MYH14 – Myosin-14 in Homo sapiens [Q7Z406] (entries 1 to 240 of 961)

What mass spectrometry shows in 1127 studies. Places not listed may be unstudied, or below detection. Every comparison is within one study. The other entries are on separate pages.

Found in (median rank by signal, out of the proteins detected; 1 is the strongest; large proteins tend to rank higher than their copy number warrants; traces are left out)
ileal surface epithelium	#12 of 1100 (1 study)
urothelial tumoroids	#24 of 3800 (1 study)
NCM460 cells	#15 of 1300 (1 study)
small intestine epithelium	#16 of 890 (1 study)
ileum	#32 of 3500 (1 study)
intestinal epithelial cell monolayers	#41 of 5500 (1 study)
pancreatic stroma	#27 of 2000 (1 study)
nasal epithelium ALI culture (Homo sapiens with Severe acute respiratory syndrome coronavirus 2)	#42 of 4300 (1 study)
appendix	#29 of 2000 (1 study)
nasal epithelium ALI culture	#44 of 4300 (1 study)
enteroids	#55 of 6300 (1 study)
small airway	#42 of 2600 (1 study)
urothelial tumor cells	#50 of 3700 (1 study)
KM12C cells	#71 of 6800 (1 study)
colon goblet cells	#75 of 6800 (1 study)
epithelium overlying fibroblastic foci	#46 of 2500 (1 study)
MCF7 and T47D cells	#86 of 7400 (1 study)
honeycomb cyst airway	#62 of 3500 (1 study)
decidua	#46 of 1900 (1 study)
TT cells	#100 of 8100 (1 study)
pancreatic tumor epithelium	#63 of 3200 (1 study)
ocular surface	#46 of 1600 (1 study)
chorionic villi	#46 of 1500 (1 study)
NCI-H1568 cells	#110 of 7200 (1 study)
thoracic aorta	#110 of 6800 (1 study)
pancreatic duct-like organoids	#99 of 5200 (2 studies, 82 to 120)
luminal progenitor cells	#110 of 5800 (1 study)
intestinal organoid monolayers (Homo sapiens with microbial community)	#110 of 6300 (1 study)
RCC4 cells	#110 of 6300 (1 study)
pancreatic ductal adenocarcinoma xenograft (Homo sapiens with Mus musculus)	#76 of 2800 (1 study)
pancreatic neuroendocrine neoplasm	#120 of 7000 (1 study)
TIG-3 cells	#130 of 6700 (1 study)
transplanted colon organoids	#110 of 4700 (1 study)
menstrual blood-derived mesenchymal stem cells	#60 of 1300 (1 study)
ABC-1 cells	#100 of 3300 (1 study)
alveoli	#68 of 1400 (1 study)
terminal ileum	#71 of 1500 (1 study)
colon organoids	#110 of 3300 (3 studies, 33 to 220)
urinary bladder	#74 of 1600 (1 study)
patient-derived tumoroids	#160 of 6600 (1 study)
keratinocytes	#130 of 4000 (3 studies, 54 to 1200)
colon mucosa	#130 of 3700 (4 studies, 98 to 200)
intestinal organoids	#73 of 1200 (2 studies, 10 to 140)
bone marrow mesenchymal progenitor cells	#130 of 3500 (1 study)
craniopharyngioma	#130 of 3600 (1 study)
COR-L24 cells	#210 of 8500 (1 study)
HaCaT cells (Homo sapiens with Human alphaherpesvirus 1)	#170 of 5800 (1 study)
tumor	#180 of 6200 (1 study)
GP2d cells	#190 of 6200 (1 study)
jejunal enterocytes	#200 of 6200 (1 study)
HPAF-II cells	#130 of 2700 (3 studies, 120 to 200)
jejunal mucosa	#210 of 6400 (1 study)
SU.86.86 cells	#230 of 7900 (1 study)
lung airway cells	#100 of 1500 (1 study)
metastatic pancreatic ductal adenocarcinoma tumor	#220 of 7000 (1 study)
liver spheroids	#160 of 3700 (2 studies, 140 to 190)
MDA-MB-468 cells	#200 of 5600 (5 studies, 130 to 1000)
hepatic stellate cells	#220 of 6400 (1 study)
seminal vesicle	#120 of 1800 (1 study)
KM12SM cells	#230 of 6700 (1 study)
Hep3B2.1-7 cells	#240 of 6600 (1 study)
proximal colon	#120 of 1600 (1 study)
amnion	#140 of 2100 (1 study)
SK-BR-3 cells	#230 of 5600 (3 studies, 170 to 440)
distal colon	#120 of 1600 (1 study)
ovarian carcinoma	#210 of 4400 (1 study)
colorectal tumor	#210 of 4000 (5 studies, 140 to 730)
Hs 578T cells	#240 of 5500 (1 study)
right atrial appendage	#210 of 3900 (1 study)
organotypic epidermis	#270 of 6700 (1 study)
colon	#220 of 4300 (9 studies, middle half 77 to 300)
umbilical vein endothelial cells	#200 of 3600 (4 studies, 120 to 1100)
lung alveoli	#140 of 1700 (1 study)
ascending colon	#170 of 2300 (1 study)
jejunal enteroids	#290 of 6700 (1 study)
tear fluid and conjunctival cells	#120 of 1100 (1 study)
AGS cells	#260 of 5300 (3 studies, 120 to 270)
Ishikawa cells	#260 of 5400 (2 studies, 180 to 350)
lung fibroblasts on scaffold	#72 of 390 (1 study)
HaCaT cells	#230 of 3900 (7 studies, 160 to 1100)
tear fluid	#170 of 2100 (8 studies, middle half 140 to 200)
143B cells	#250 of 4500 (1 study)
colorectal adenoma	#270 of 5200 (2 studies, 250 to 300)
SEM cells	#340 of 8100 (1 study)
vertebra	#290 of 5700 (1 study)
metastatic tumor	#180 of 2100 (1 study)
bone marrow stromal stem cells	#240 of 3700 (1 study)
bone marrow	#170 of 1900 (1 study)
NUGC cells	#190 of 2200 (1 study)
SNU-475 cells	#130 of 1000 (1 study)
esophagus	#210 of 2800 (6 studies, 68 to 530)
Calu-3 cells (Homo sapiens with Severe acute respiratory syndrome coronavirus 2)	#350 of 7400 (4 studies, 57 to 660)
gastric cancer cell lines	#350 of 7500 (1 study)
fibroblasts (Homo sapiens with Murine respirovirus)	#350 of 7300 (1 study)
intestine	#200 of 2400 (2 studies, 130 to 270)
low-grade serous ovarian cancer cells	#240 of 3400 (1 study)
platelets	#190 of 2100 (5 studies, 25 to 240)
prefrontal cortex	#390 of 8500 (1 study)
pancreatic tumor	#300 of 5100 (4 studies, 210 to 420)
MEL202 R625G-DEG cells	#370 of 7900 (1 study)
left atrial appendage	#200 of 2200 (1 study)
LS1034 cells	#380 of 7900 (1 study)
Caco-2 cells (Homo sapiens with Severe acute respiratory syndrome coronavirus 2)	#310 of 5100 (4 studies, 66 to 1100)
HPAC cells	#220 of 2400 (3 studies, 120 to 270)
sweat	#130 of 920 (2 studies, 130 to 140)
HT-29 cells	#380 of 7100 (6 studies, 8 to 2300)
reticulocytes	#160 of 1200 (1 study)
air-liquid interface bronchial epithelial cultures (Homo sapiens with Rhinovirus C)	#200 of 1900 (1 study)
UPMD2 cells	#260 of 3200 (1 study)
SW1990 cells	#380 of 7000 (1 study)
HFE145 cells	#220 of 2400 (1 study)
Calu-3 cells	#400 of 7400 (2 studies, 310 to 490)
NUGC-4 cells	#220 of 2300 (1 study)
kidney tubulointerstitium	#390 of 6800 (1 study)
upper respiratory tract swabs (Homo sapiens with Severe acute respiratory syndrome coronavirus 2)	#170 of 1200 (1 study)
perirhinal cortex	#340 of 4900 (1 study)
SW1463 cells	#450 of 8600 (1 study)
exocrine pancreas parenchyma	#240 of 2500 (1 study)
duodenum	#180 of 1300 (2 studies, 110 to 250)
anterior lens capsule	#370 of 5500 (1 study)
nasal mucosa	#320 of 4000 (1 study)
fibroblasts	#380 of 5700 (4 studies, 260 to 450)
placenta barrier model	#420 of 7000 (1 study)
KM12L4a cells	#380 of 5600 (1 study)
Capan-2 cells	#250 of 2400 (3 studies, 73 to 470)
HFFF-TERT fibroblasts (Homo sapiens with Vaccinia virus)	#430 of 6900 (2 studies, 100 to 760)
CHME3 cells	#320 of 3800 (1 study)
H1944 cells	#270 of 2700 (1 study)
urothelial cells (Homo sapiens with BK polyomavirus)	#460 of 7500 (1 study)
retinal pigment epithelium	#450 of 7100 (1 study)
urothelial cells	#460 of 7500 (1 study)
HFFF-TERT fibroblasts	#440 of 6900 (2 studies, 110 to 780)
H1975 cells	#290 of 3000 (1 study)
Huh7 cells (Homo sapiens with MERS coronavirus)	#440 of 6900 (1 study)
Mast97 cells	#510 of 8700 (1 study)
UPMM3 cells	#310 of 3200 (1 study)
tumor interstitial fluid	#260 of 2200 (1 study)
CA1 region of hippocampus	#410 of 5300 (1 study)
pancreatic tumor stroma	#240 of 1900 (1 study)
SW48 cells	#330 of 3400 (1 study)
endometrium	#360 of 4000 (1 study)
low-grade serous ovarian carcinoma cell lines	#420 of 5500 (1 study)
thrombus	#240 of 1800 (2 studies, 170 to 310)
92-1 cells	#310 of 2900 (1 study)
LS180 cells	#600 of 11000 (1 study)
BT-474 cells	#440 of 5800 (4 studies, 140 to 1100)
blood outgrowth endothelial cells	#540 of 8300 (1 study)
RERF-LC-KJ cells	#340 of 3300 (1 study)
BE(2)-C cells	#510 of 7400 (1 study)
entorhinal cortex	#410 of 4800 (1 study)
CaOV3 cells	#430 of 5000 (1 study)
pelvis	#450 of 5400 (1 study)
AsPC-1 cells	#400 of 4000 (3 studies, 160 to 490)
VCaP cells	#530 of 7100 (1 study)
fibroblasts (Homo sapiens with human cytomegalovirus)	#520 of 6600 (1 study)
ovarian tumor	#560 of 7300 (3 studies, 370 to 2700)
iPSC-derived microglia	#360 of 3100 (3 studies, 330 to 880)
KCNR cells	#610 of 8700 (1 study)
K029A cells	#540 of 6600 (1 study)
cardiac endothelial cells	#610 of 8400 (1 study)
iPSC-derived retinal pigment epithelium	#580 of 7600 (1 study)
SNU-C5 cells (Homo sapiens with Escherichia coli)	#640 of 9100 (1 study)
podocytes	#330 of 2400 (1 study)
iPSC-derived cardioids	#460 of 4600 (1 study)
KM12 cells	#500 of 5500 (2 studies, 380 to 630)
colon cancer cells	#530 of 6100 (1 study)
endothelial cells	#220 of 1000 (1 study)
anus	#350 of 2600 (1 study)
MAST109 cells	#660 of 8700 (1 study)
lung	#390 of 3100 (11 studies, middle half 250 to 800)
UPMM2 cells	#390 of 3000 (1 study)
liver endothelial cells	#660 of 8400 (1 study)
skin fibroblasts	#430 of 3500 (5 studies, 160 to 1600)
right atrium	#530 of 5200 (2 studies, 180 to 880)
heart left ventricle	#410 of 3100 (5 studies, 280 to 760)
neutrophils	#400 of 3000 (2 studies, 350 to 460)
SNU-C5 cells	#660 of 8000 (1 study)
blood platelets	#320 of 1900 (3 studies, 320 to 440)
HFFF-TERT fibroblasts (Homo sapiens with human cytomegalovirus)	#560 of 5800 (1 study)
subcutaneous adipose tissue	#470 of 3900 (3 studies, 350 to 700)
dental pulp stem cells	#500 of 4400 (1 study)
thyroid gland	#480 of 4000 (3 studies, 220 to 520)
circulating osteoprogenitor cells	#410 of 2900 (1 study)
SNU-423 cells	#640 of 6600 (1 study)
nucleus pulposus	#230 of 830 (1 study)
hCMEC/D3 cells	#580 of 5500 (2 studies, 220 to 940)
LPS141 cells	#640 of 6600 (1 study)
choroid plexus organoids	#630 of 6300 (1 study)
midbrain organoids	#630 of 6300 (1 study)
hepatocyte spheroids	#450 of 3200 (3 studies, 360 to 540)
renal proximal tubular epithelial cells	#690 of 7500 (1 study)
3D intestinal model (Homo sapiens with Entamoeba histolytica)	#280 of 1200 (1 study)
epidermal keratinocytes	#410 of 2500 (2 studies, 400 to 420)
renal proximal tubular epithelial cells (Homo sapiens with BK polyomavirus)	#720 of 7500 (1 study)
trigeminal ganglion	#400 of 2300 (1 study)
liver microtissues	#300 of 1300 (1 study)
Hs68 cells	#290 of 1200 (1 study)
MCF7 cells	#550 of 4200 (37 studies, middle half 280 to 780)
OE33 cells	#580 of 4600 (2 studies, 370 to 790)
sputum	#410 of 2200 (2 studies, 170 to 640)
SiHa cells	#330 of 1400 (1 study)
fibroblasts (Homo sapiens with Human betaherpesvirus 5)	#720 of 6900 (1 study)
lung endothelial cells	#810 of 8500 (1 study)
kidney tubules	#620 of 5000 (1 study)
melanoma	#760 of 7300 (3 studies, 720 to 2100)
Huh7 cells (Homo sapiens with SARS coronavirus)	#710 of 6500 (1 study)
epidermis	#410 of 2100 (4 studies, 33 to 1600)
HUVEC	#730 of 6500 (5 studies, 48 to 4200)
Caco-2 cells	#640 of 4900 (6 studies, 150 to 1500)
retina	#580 of 4100 (2 studies, 520 to 650)
adipose-derived stem cells	#510 of 3100 (1 study)
carotid atherosclerotic plaque	#620 of 4400 (1 study)
cardiac fibroblasts	#460 of 2400 (1 study)
breast tumor	#530 of 3200 (7 studies, 260 to 810)
bile duct	#280 of 880 (1 study)
Panc 10.05 cells	#700 of 5500 (1 study)
endothelial colony forming cells	#860 of 8300 (1 study)
pancreatic cancer cell lines	#570 of 3500 (1 study)
skin epidermis	#150 of 240 (1 study)
colorectal cancer organoids	#660 of 4600 (4 studies, 75 to 980)
hepatocytes	#580 of 3500 (7 studies, 420 to 1500)
thyroid	#430 of 1900 (3 studies, 180 to 1100)
kidney cortex	#660 of 4600 (2 studies, 570 to 760)
liver sinusoidal endothelial cells	#800 of 6800 (1 study)
C3A cells	#580 of 3400 (1 study)
MV4-11 cells	#760 of 6000 (3 studies, 79 to 2600)
skull bone marrow	#650 of 4300 (1 study)
cultured cancer cells	#900 of 8300 (1 study)
iPSC-derived neurons	#820 of 6900 (3 studies, 500 to 2200)
mammary xenograft tumor (Homo sapiens with Mus musculus)	#880 of 8100 (1 study)
skin	#530 of 2900 (13 studies, middle half 270 to 700)
glioblastoma cells	#800 of 6400 (5 studies, 660 to 4900)
esophageal epithelium	#500 of 2500 (1 study)
MNT-1 cells	#760 of 5800 (2 studies, 180 to 1300)
peripheral blood AML blasts	#750 of 5500 (1 study)
kidney endothelial cells	#930 of 8500 (1 study)
brain endothelial cells	#930 of 8500 (1 study)
stratum corneum	#600 of 3500 (1 study)
RPE1 cells	#670 of 4300 (2 studies)
high-grade glioma	#600 of 3500 (2 studies, 340 to 850)